Title: Protein arginine N-methyltransferase 5 (PRMT5), Sus scrofa [A0A287A456]

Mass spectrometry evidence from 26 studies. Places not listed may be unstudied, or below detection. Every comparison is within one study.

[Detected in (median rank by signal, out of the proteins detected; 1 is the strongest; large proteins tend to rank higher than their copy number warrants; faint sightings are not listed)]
- longissimus dorsi muscle	rank 700 of 5100 (1 study)
- endometrium	rank 990 of 5100 (1 study)
- oocytes	rank 590 of 1700 (1 study)
- granulosa cells	rank 990 of 4300 (1 study)
- IPEC-J2 cells (Sus scrofa with Salmonella enterica)	rank 710 of 2100 (1 study)
- liver	rank 1200 of 5600 (1 study)
- peripheral blood mononuclear cells	rank 880 of 2800 (1 study)
- caudate nucleus	rank 1200 of 5100 (1 study)
- IPEC-J2 cells	rank 780 of 2000 (1 study)
- left ventricle	rank 1200 of 5000 (1 study)
- pancreas	rank 1400 of 6500 (2 studies, 1300 to 1500)
- left atrium	rank 1300 of 5200 (1 study)
- fermented sausage (Sus scrofa with Lactococcus lactis)	rank 830 of 1900 (1 study)
- right ventricle	rank 1400 of 5000 (1 study)
- heart left ventricle	rank 1100 of 3500 (1 study)
- sperm	rank 750 of 1500 (2 studies, 410 to 1100)
- right atrium	rank 1400 of 5200 (1 study)
- lung	rank 1500 of 6100 (1 study)
- distal colon	rank 1200 of 3200 (1 study)
- lung	rank 1500 of 4600 (1 study)
- heart	rank 1100 of 2400 (1 study)
- kidney	rank 1400 of 3300 (1 study)
- cerebral cortex	rank 1700 of 4600 (1 study)
- skeletal muscle	rank 1400 of 3000 (1 study)
- sperm	rank 1100 of 1700 (1 study)
- proximal colon	rank 1700 of 3500 (1 study)
- duodenum	rank 1700 of 3500 (1 study)
- stomach pylorus	rank 1600 of 3000 (1 study)
- artery	rank 1300 of 2100 (1 study)
- anterior pituitary cells	rank 2500 of 6400 (1 study)
- airway leukocytes	rank 1700 of 2400 (1 study)
- lung lower lobe	rank 1900 of 3200 (1 study)
- cecum	rank 2100 of 3500 (1 study)
- lung upper lobe	rank 1900 of 2900 (1 study)
- jejunum	rank 2200 of 3500 (1 study)

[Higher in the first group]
- longissimus dorsi muscle of large-body Lijiang pigs; 6 months vs 0 months old, large-body Lijiang pigs: 1.7x (n=3)
- longissimus dorsi muscle of small-body Lijiang pigs; 6 months vs 0 months old, small-body Lijiang pigs: 1.8x (n=3)